**rpl701 (Large ribosomal subunit protein uL30C), Schizosaccharomyces pombe**

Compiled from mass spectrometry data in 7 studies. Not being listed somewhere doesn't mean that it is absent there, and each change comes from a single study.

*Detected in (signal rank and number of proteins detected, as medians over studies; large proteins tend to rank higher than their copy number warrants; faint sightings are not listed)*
- cultured cells: #61 of 1800 (4 studies, 38 to 110)

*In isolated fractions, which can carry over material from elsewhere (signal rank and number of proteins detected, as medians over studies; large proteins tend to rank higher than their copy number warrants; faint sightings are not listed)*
- cultured cells, culture medium: #210 of 2800 (1 study)

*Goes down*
- Schizosaccharomyces pombe whole-cell lysates | phosphate-free medium for 4 h vs before starvation | 1.4x
- Schizosaccharomyces pombe whole-cell lysates | phosphate-free medium for 8 h vs before starvation | 2.4x
- Schizosaccharomyces pombe whole-cell lysates | phosphate-free medium for 12 h vs before starvation | 3.1x
- Schizosaccharomyces pombe whole-cell lysates | phosphate-free medium for 24 h vs before starvation | 3.9x
- culture medium of Schizosaccharomyces pombe cells grown in defined synthetic medium for 12 h | phosphate starvation for 12 h vs phosphate-replete medium | 1.8x (n=3)

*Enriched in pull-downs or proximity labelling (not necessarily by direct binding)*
- anti-GFP pull-downs from fission yeast cells | Hap2-GFP pull-down vs untagged control | 3x (n=3)